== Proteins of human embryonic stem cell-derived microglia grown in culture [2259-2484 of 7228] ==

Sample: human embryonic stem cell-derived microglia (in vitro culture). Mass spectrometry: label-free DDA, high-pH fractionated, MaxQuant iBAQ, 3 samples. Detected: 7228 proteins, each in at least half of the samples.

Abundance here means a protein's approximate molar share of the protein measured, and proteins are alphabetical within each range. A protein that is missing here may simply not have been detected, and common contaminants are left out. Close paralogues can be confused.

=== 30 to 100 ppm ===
AAK1; ABCF1; ACP3; ACTR10; ACTR1B; AGA; AIFM2; ALDH18A1; ALG5; AP1S2; ARFGAP1; ARHGAP45; ARMC1; BCLAF1; BLOC1S3; BRI3BP; BST1; BUD31; CARS2; CBR3.
CCDC134; CCDC50; CCDC88A; CD82; CENPV; CHM; CHMP1B; CHMP2B; CLN3; COMMD5; COMMD7; COQ9; CPSF7; CRAT; CSPG4; CTBP1; CTPS2; CUL1; CWC15; CYP2S1.
CYTH4; DARS2; DCTN5; DDX39A; DFFA; DGAT1; DIAPH2; DNAJB12; DNAJC7; DYNC1LI2; EBNA1BP2; EIF2B5; EPB41; EPN1; EPX; ERG28; ERGIC3; EXOC2; FAM3C; FBLL1.
FDXR; FHOD1; FMNL2; FN3KRP; FNTA; FOLR2; FXR1; GABARAPL1; GADD45GIP1; GALNT2; GAPVD1; GAR1; GCN1; GSK3B; GSTZ1; HCFC1; HDAC1; HDDC2; HDHD2; HDHD3.
HDHD5; HINT2; HMBS; HSPA1L; IGFBP3; IPO9; IRF5; IRGQ; ITGA6; ITM2B; JPT2; KRT18; KRT8; LEMD2; LGALS3BP; LGALS8; LRMDA; LRP1; LRRC57; LST1.
LYAR; MAGED2; MAP2K3; MARCHF5; MBOAT7; MLKL; MMP2; MRPL13; MRPL16; MRPL37; MRPL4; MRPL43; MRPL44; MRPL49; MRPS10; MRPS11; MRPS14; MRPS17; MRPS33; MRPS35.
MRPS6; MT-ND5; MTCH1; MTHFS; MVK; MYCBP; MYD88; MYG1; MYO6; MYO9B; NADSYN1; NDUFB7; NDUFS7; NIFK; NSUN2; NT5C2; NUBP2; NUDT1; NUDT14; NUP54.
NUP58; OLFML3; OPTN; PACS1; PAIP1; PCOLCE2; PDCD4; PDLIM2; PIK3AP1; PIN4; PLOD3; PLTP; PML; PNPT1; POLDIP2; POLR2C; PPM1F; PPP6R1; PRKAA1; PRKCA.
PRKCB; PRNP; PRPSAP1; PSMG1; PTER; PTGR2; PXN; RAB3GAP1; RAB3GAP2; RAB4A; RAB5IF; RASSF2; RBM39; RBM4; RETREG3; RHOT2; RIDA; RIPK3; RMC1; RMDN3.
RRAGA; RRS1; SAE1; SCIN; SEH1L; SLC1A4; SLC1A5; SLC29A1; SNAPIN; SNTB1; SRP19; SRRT; SSRP1; STARD3NL; STAU1; STING1; STRN; STT3B; STX11; SUPT4H1.
TBC1D2; TCEA1; TFPI; THEMIS2; TIMM17B; TMEM205; TOR1A; TRA2A; TRADD; TRIM47; TXLNA; UBA3; USP15; VPS39; VPS45; WASHC3; WDR5; WDR91; YARS2; YIPF5.

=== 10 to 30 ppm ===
AASDHPPT; LYSMD2; MRPL17; PLPP1; RNMT; STK38L.